Coro2a – Coronin-2A in Mus musculus [Q8C0P5]

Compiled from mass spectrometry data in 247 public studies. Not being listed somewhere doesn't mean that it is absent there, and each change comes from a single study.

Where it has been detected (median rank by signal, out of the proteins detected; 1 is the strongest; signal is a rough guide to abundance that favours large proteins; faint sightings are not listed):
- intestinal epithelial cells	rank 550 of 7300 (1 study)
- small intestine epithelium	rank 550 of 4200 (2 studies, 360 to 740)
- colon epithelium (Mus musculus with Citrobacter rodentium)	rank 830 of 6300 (1 study)
- colon epithelial cells	rank 840 of 5800 (4 studies, 780 to 940)
- ileum	rank 870 of 6100 (1 study)
- glomeruli	rank 1100 of 9700 (1 study)
- natural killer cells	rank 780 of 4600 (1 study)
- thalamus	rank 820 of 5200 (2 studies, 800 to 850)
- jejunum	rank 960 of 5400 (3 studies, 820 to 1200)
- cytotoxic T cells	rank 1100 of 6600 (5 studies, 1000 to 1700)
- large intestine	rank 1200 of 7300 (1 study)
- blood progenitor cells	rank 1400 of 8300 (1 study)
- cecum	rank 1000 of 4200 (1 study)
- γδT17 cells	rank 1200 of 6100 (1 study)
- intestinal crypts	rank 970 of 3800 (2 studies, 370 to 1600)
- intestine	rank 1300 of 6000 (4 studies, 970 to 2100)
- proximal colon	rank 1400 of 5900 (1 study)
- spinal cord macrophages	rank 1700 of 8400 (1 study)
- distal colon	rank 1500 of 6000 (1 study)
- T-cell blasts	rank 1300 of 4100 (1 study)
- activated B cells	rank 1800 of 7800 (2 studies, 1700 to 1900)
- T cells	rank 1700 of 6800 (2 studies, 1500 to 1900)
- corpus callosum	rank 1500 of 5100 (2 studies, 1000 to 2000)
- B cells	rank 1700 of 6000 (3 studies, 1200 to 2300)
- bone marrow-derived dendritic cells	rank 1200 of 2900 (2 studies, 1100 to 1300)
- bone marrow-derived macrophages	rank 1800 of 6100 (9 studies, middle half 1600 to 2000)
- Th17 cells	rank 1800 of 6000 (1 study)
- small intestine	rank 1800 of 6000 (2 studies, 980 to 2600)
- visceral adipose tissue	rank 2200 of 8700 (1 study)
- cecal submucosal edema	rank 1100 of 2100 (1 study)
- dorsal root ganglion	rank 2100 of 7900 (3 studies, 1900 to 3300)
- intestinal organoids	rank 1600 of 4600 (3 studies, 1300 to 1700)
- prefrontal cortex	rank 1800 of 5600 (4 studies, 1600 to 2200)
- bone marrow-derived dendritic cells (Mus musculus with Murine coronavirus)	rank 1300 of 2600 (1 study)
- midbrain	rank 1800 of 5100 (1 study)
- activated T cells	rank 1200 of 2300 (1 study)
- mast cells	rank 2100 of 6600 (1 study)
- gastric epithelial cells	rank 1700 of 4400 (1 study)
- brain	rank 2000 of 5900 (30 studies, middle half 1900 to 2200)
- bone marrow inflammatory monocytes	rank 2200 of 6700 (1 study)
- subcutaneous adipose tissue	rank 2500 of 8700 (1 study)
- cerebral cortex	rank 2100 of 6300 (11 studies, middle half 1800 to 2200)
- Hoxb8 progenitor cells	rank 1800 of 4800 (1 study)
- hypothalamus	rank 2200 of 6700 (4 studies, 2000 to 2800)
- Hoxb8-derived macrophages	rank 2000 of 5100 (2 studies, 1800 to 2200)
- activated splenocytes	rank 2000 of 5000 (1 study)
- Hoxb8-FL cells	rank 1400 of 2600 (1 study)
- MutuDC cells	rank 2300 of 6400 (1 study)
- kidney glomerulus	rank 2600 of 8800 (1 study)
- colon (Mus musculus with Citrobacter rodentium)	rank 2000 of 4700 (1 study)
- lung neutrophils	rank 1800 of 3800 (1 study)
- colon	rank 1900 of 4400 (8 studies, middle half 1500 to 2200)
- hematopoietic progenitor cells	rank 2400 of 6600 (1 study)
- pancreatic cancer organoids	rank 2100 of 5100 (1 study)
- CD4+ T cells	rank 2500 of 7100 (7 studies, 1600 to 4800)
- glomerulus	rank 2400 of 6100 (5 studies, 940 to 5300)
- hippocampus	rank 2200 of 4800 (27 studies, middle half 1800 to 2500)
- CD8+ T cells	rank 2500 of 6500 (12 studies, middle half 1800 to 2800)
- IMG microglial cells	rank 2800 of 7700 (2 studies, 2000 to 3500)
- cultured microglia	rank 2700 of 7000 (1 study)
- prostate	rank 1800 of 3100 (2 studies)
- striatum	rank 2500 of 5700 (7 studies, 1600 to 3900)
- stomach	rank 3000 of 7700 (3 studies, 2700 to 4400)
- Hepa 1-6 cells	rank 3000 of 7800 (1 study)
- cortex	rank 2300 of 4200 (1 study)
- Th2 cells	rank 3000 of 7200 (2 studies, 2400 to 3500)
- brown adipose tissue	rank 3200 of 7900 (1 study)
- Hoxb8-derived neutrophils	rank 2300 of 3900 (1 study)
- hippocampal neurons	rank 3300 of 8000 (1 study)
- spleen B cells	rank 2900 of 5900 (2 studies, 2600 to 3200)
- preosteoclasts	rank 2800 of 5600 (1 study)
- sperm	rank 2600 of 4600 (2 studies, 2200 to 2900)
- BMA3.1A7 cells	rank 2900 of 5500 (1 study)
- blood myeloid cells	rank 3000 of 6000 (1 study)
- lymph node T cells	rank 3300 of 7000 (1 study)
- lineage-negative bone marrow cells	rank 2500 of 4000 (1 study)
- kidney	rank 3700 of 8200 (2 studies, 3500 to 3800)
- podocytes	rank 2400 of 3500 (1 study)
- testis	rank 3600 of 7800 (4 studies, 2700 to 5600)
- spleen	rank 3500 of 7400 (6 studies, 2100 to 5600)
- muscle	rank 2500 of 3500 (1 study)
- sciatic nerve	rank 3500 of 7000 (3 studies, 3200 to 3800)
- cultured hippocampal neurons	rank 2800 of 4400 (1 study)
- iKras PDAC cells	rank 3000 of 5100 (1 study)
- alveolar macrophages	rank 2700 of 4000 (1 study)
- peritoneal mast cells	rank 2900 of 4700 (1 study)
- peritoneal exudate cells	rank 3000 of 4700 (1 study)
- pancreatic cancer cells	rank 3700 of 7100 (1 study)
- hepatoma cells	rank 4100 of 8600 (1 study)
- cerebellum	rank 3500 of 6300 (6 studies, 1500 to 4500)
- bone marrow monocytes	rank 2900 of 4200 (1 study)
- thymus	rank 4000 of 8000 (1 study)
- brain endothelial cells	rank 3400 of 5500 (3 studies, 2000 to 4400)
- MH22a cells	rank 3600 of 6300 (1 study)
- forebrain	rank 4200 of 7600 (1 study)
- microglia	rank 4100 of 7000 (5 studies, 2300 to 4600)
- BV-2 cells	rank 4600 of 8100 (1 study)
- cortical neurons	rank 4700 of 8600 (1 study)
- gonadal white adipocytes	rank 4600 of 7600 (1 study)
- lung	rank 4400 of 6800 (6 studies, 2500 to 6300)
- primary neurons	rank 5200 of 9200 (1 study)

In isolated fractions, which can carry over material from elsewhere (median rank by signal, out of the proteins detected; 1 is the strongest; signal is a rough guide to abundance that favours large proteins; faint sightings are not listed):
- splenic dendritic cells, plasma membrane	rank 120 of 1400 (1 study)
- T-cell blasts, T-cell immunological synaptosomes	rank 810 of 3300 (1 study)
- bone marrow-derived dendritic cells, phagosomes	rank 670 of 2300 (1 study)
- T-cell blasts, exosomes	rank 810 of 3100 (1 study)
- cerebral cortex, synaptoneurosomes	rank 1600 of 8600 (1 study)
- hippocampus, synaptosomes	rank 1400 of 5000 (1 study)
- striatum, synaptosomes	rank 1800 of 7800 (1 study)
- brain microvessels, microvascular fragments	rank 2200 of 9100 (1 study)

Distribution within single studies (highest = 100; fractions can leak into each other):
- brain 100, kidney 23, liver 14
- cultured microglia 100, BV-2 cells 27, microglia 19
- brain 100, kidney 33, liver 27
- large intestine 100, brain 86, small intestine 60, stomach 31, down to gonadal adipose tissue 15
- dorsal root ganglion 100, dorsal spinal cord 74, sciatic nerve 54, paw skin 21

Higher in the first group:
- primary B cells from mouse lymph nodes, activated in culture; LPS + IL-4 stimulation vs naive: 2.9× (n=3)
- primary B cells from mouse lymph nodes; activated vs naive: 1.7× (n=3)
- CD19+ B cells sorted from lymph nodes of adult C57BL/6 mice; LPS and IL-4 (24 h) vs naive: 2.4× (n=3)
- B cells purified from lymph nodes of adult C57BL/6 mice; anti-CD40 + IL-4 (40 h) vs naive: 1.9× (n=3)
- B cells purified from lymph nodes of adult C57BL/6 mice; anti-IgM + anti-CD40 + IL-4 (40 h) vs naive: 1.6× (n=3)
- B cells purified from lymph nodes of adult C57BL/6 mice; anti-IgM + IL-4 (40 h) vs naive: 1.7× (n=3)
- FACS-sorted blood progenitor cells from mice; GATA-2 -77 enhancer mutant vs wild type: 1.6× (n=3)
- membrane fraction of bone marrow cells from INR leukemic mice co-cultured with bone marrow endothelial cells; Compound 27 Elovl1 inhibitor (7 days) vs vehicle: 3× (n=3)
- flow-sorted bone marrow neutrophils of adult mice; Candida albicans infection (5 days) vs PBS injection: quantified only in C. albicans infected (n=3)
- brain of C57BL/6J mice; 4 weeks vs 1 week of age: 2.9× (n=9)
- decellularized extracellular matrix of colon from mice; DSS colitis day 80 vs healthy: 2.8× (n=5)
- medium conditioned for 24 h by gonadal white adipose tissue adipocytes from high-fat-diet-fed mice; medium from Atg7 knockout adipocytes vs medium from wild type adipocytes, both on high-fat diet: 1.7× (n=4)
- immortalized adult-derived mouse microglial (IMG) cells; LPS (24 h) vs untreated, in Kdm5b knockout cells: 1.7× (n=3)
- immortalized bone-marrow-derived macrophages from mice; extracellular Kdo2-lipid A (1 ng/mL, 24 h) vs untreated: 3.5× (n=3)
- immortalized bone-marrow-derived macrophages from mice; transfected Kdo2-lipid A (1 ng/mL, 24 h) vs untreated: 3.3× (n=3)
- immortalized bone-marrow-derived macrophages from mice; Pam3CSK4 priming then transfected Kdo2-lipid A vs untreated: 5.2× (n=3)
- immortalized bone-marrow-derived macrophages from mice; Pam3CSK4 priming then transfected lipid IVa vs untreated: 3.1× (n=3)
- mini-gut organoids grown from mouse Lgr5+ intestinal stem cells in Matrigel; differentiated enterocyte-like state (Wnt inhibition with IWP-2) vs crypt-like state (Wnt stimulation with CHIR99021): 2.9× (n=3)
- mini-gut organoids grown in Matrigel from mouse Lgr5+ intestinal stem cells; differentiated (Wnt inhibition, IWP-2) vs crypt-like (Wnt stimulation, CHIR99021): 2.9× (n=3)
- livers of adult female mice after 24 h fasting; hepatocyte Tsc1 knockout with RagA GTP vs wild type: 1.8× (n=4)
- macrophages differentiated in culture from mouse Hoxb8 progenitors with M-CSF; poly(I:C) (10 µg/ml, 24 h) vs untrained: 1.6× (n=4)
- pancreas of mice; cerulein-induced acute pancreatitis vs sham: quantified only in AP (n=6)
- sorted male germ cells from mouse testis; round spermatids vs late diplotene spermatocytes: quantified only in Round spermatids (n=3)
- spleen of C57BL/6J mice; 4 weeks vs 1 week of age: 1.9× (n=10)

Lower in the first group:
- splenic CD23+ B cells from mice, purified and stimulated in vitro; TLR9 ligand added vs none, in wild-type B cells stimulated with anti-IgM and anti-CD40: 2× (n=4)
- splenic CD23+ B cells from mice, purified and stimulated in vitro; TLR9 ligand added vs none, in Rock1 knockout B cells stimulated with anti-IgM and anti-CD40: 1.9× (n=4)
- EpCAM+ colonic epithelial cells sorted from distal colon of C57BL/6 mice; wild-type C. rodentium-attached cells (6 dpi) vs uninfected: 1.3× (n=3)
- mouse embryonic fibroblasts and early iPSC colonies during reprogramming with Yamanaka factors; day 3 vs day 0 of reprogramming, CYLD-deficient: 2.7× (n=3)
- Lin-negative leukemia stem cells sorted from spleens of leukemic mice; Slc6a6 (TauT) knockout vs wild type: 1.9× (n=5)
- sorted male germ cells from mouse testis; zygotene vs leptotene spermatocytes: 1.7× (n=3)
- subcutaneous white adipose tissue of male C57BL/6J mice; cold (5 °C) vs thermoneutral (30 °C), 3 weeks: 1.9× (n=5)
- testes of adult mice; Mov10l1 conditional knockout vs littermate control: 2.6× (n=5)

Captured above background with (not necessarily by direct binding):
- streptavidin pull-downs of biotinylated proteins from isolated cortical blood vessels of adult mice with astrocyte-specific AAV expression; astrocyte TurboID endfoot pull-down vs tdTomato control pull-down, both LPS-injected: quantified only in TurboID LPS (n=3)
- anti-PKA phospho-substrate (RRXS/T) pull-downs from wild-type mouse brain; PKA phospho-substrate antibody pull-down vs IgG control: quantified only in PKA substrate IP (n=4)

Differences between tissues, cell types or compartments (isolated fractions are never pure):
- Mus musculus; isolated brain endothelial cells vs full brain tissue: 4.1× lower (n=4)
- Mus musculus; hippocampus vs cerebral cortex: 1.8× lower (n=16)
- Mus musculus; kidney vs brain: 4.3× lower (n=2)
- Mus musculus; kidney vs brain: 3× lower (n=2)
- Mus musculus; Lgr5-high cells vs Lgr5-low cells: 2.5× lower (n=12)
- Mus musculus; liver vs brain: 7.1× lower (n=2)
- Mus musculus; liver vs brain: 3.7× lower (n=2)
- Mus musculus; pDC vs cDC1: 1.9× higher (n=4)
- Mus musculus; pDC vs cDC2: 1.6× higher (n=4)
- Mus musculus; podocytes vs endothelial cells: 8.2× higher (n=5)
- Mus musculus; epithelial cell-enriched fraction vs whole jejunum tissue: 2.4× higher (n=9)
- Mus musculus T-cell blasts; TIS vs parental cell lysate: 2.7× higher (n=3)
- Mus musculus T-cell blasts; exosomes vs parental cell lysate: 3.6× higher (n=3)
- Mus musculus T-cell blasts; TIS vs parental cell lysate: 2.3× higher (n=3)
- Mus musculus T-cell blasts; exosomes vs parental cell lysate: 2.8× higher (n=3)